Mesocricetus auratus Rab33b (Ras-related protein Rab-33B)

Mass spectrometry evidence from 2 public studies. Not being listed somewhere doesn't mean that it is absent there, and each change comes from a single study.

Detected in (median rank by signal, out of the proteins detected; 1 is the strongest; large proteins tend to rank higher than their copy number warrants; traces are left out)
- BHK-21 cells — #3000 of 7000 (1 study)
- inferior colliculus — #3200 of 5000 (1 study)

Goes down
- hamster BHK-21 fibroblast cells | 4 °C cold exposure vs 37 °C | 1.3x (n=4)